SWI/SNF co-purification with mutant versus wild-type BCL7A in human HBL-1 lymphoma cells

BCL7A is a subunit of the SWI/SNF chromatin-remodelling complex and is often mutated in diffuse large B-cell lymphoma, most often at the splice donor site of its first intron. Anti-BCL7A immunoprecipitates were compared between HBL-1 DLBCL cells carrying this mutant form and cells carrying wild-type BCL7A. Lower values mean less co-purification with the mutant protein.

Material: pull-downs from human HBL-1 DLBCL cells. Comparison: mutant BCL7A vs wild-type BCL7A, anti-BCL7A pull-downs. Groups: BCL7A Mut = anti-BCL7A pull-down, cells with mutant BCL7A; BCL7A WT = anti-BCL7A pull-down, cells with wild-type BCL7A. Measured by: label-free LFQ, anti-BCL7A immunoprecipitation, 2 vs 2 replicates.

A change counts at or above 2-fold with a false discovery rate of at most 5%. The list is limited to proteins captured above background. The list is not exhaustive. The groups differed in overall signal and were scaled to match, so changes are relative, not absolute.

Of 962 proteins tested, none was higher and 18 lower in “BCL7A Mut” than in “BCL7A WT”.

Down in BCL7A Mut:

| Gene name | Name | Fold | q |
| --- | --- | --- | --- |
| PBRM1 | Protein polybromo-1 | 1000× | 0.0005 |
| PHF10 | PHD finger protein 10 | 680× | 0.001 |
| SMARCA2 | SWI/SNF-related matrix-associated actin-dependent regulator of chromatin subfamily A member 2 | 550× | 0.0007 |
| BRD9 | Bromodomain-containing protein 9 | 530× | 0.001 |
| SMARCC2 | SWI/SNF complex subunit SMARCC2 | 470× | 0.0004 |
| SMARCA4 | SWI/SNF-related matrix-associated actin-dependent regulator of chromatin subfamily A member 4 | 470× | 0.0004 |
| BICRA | BRD4-interacting chromatin-remodeling complex-associated protein | 370× | 0.001 |
| ACTL6A | Actin-like protein 6A | 270× | 0.0004 |
| SMARCE1 | SWI/SNF-related matrix-associated actin-dependent regulator of chromatin subfamily E member 1 | 240× | 0.0004 |
| SMARCC1 | SWI/SNF complex subunit SMARCC1 | 220× | 0.001 |
| SMARCD2 | SWI/SNF-related matrix-associated actin-dependent regulator of chromatin subfamily D member 2 | 180× | 0.0009 |
| BRD7 | Bromodomain-containing protein 7 | 130× | 0.004 |
| ARID1A | AT-rich interactive domain-containing protein 1A | 93× | 0.0005 |
| CSNK2A1/CSNK2A3 | Casein kinase II subunit alpha | 8.4× | 0.007 |
| KPNA3 | Importin subunit alpha-4 | 6.6× | 0.02 |
| CSNK2B | Casein kinase II subunit beta | 5.5× | 0.03 |

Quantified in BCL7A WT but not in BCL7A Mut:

| Gene | Name | Replicates detected |
| --- | --- | --- |
| BICRAL | BRD4-interacting chromatin-remodeling complex-associated protein-like | 2/2 |
| DPF3 | Zinc finger protein DPF3 | 2/2 |

The proteins recovered less with the mutant bait are mostly SWI/SNF subunits and span all three SWI/SNF subcomplexes. They include PBAF (PBRM1, PHF10, BRD7), canonical BAF (ARID1A, DPF3) and GBAF (BRD9, BICRA, BICRAL), along with the shared core ATPases and scaffolds. More BCL7A was recovered from the mutant cells than from the wild-type cells, so the loss of complex subunits is not explained by weaker capture of the bait.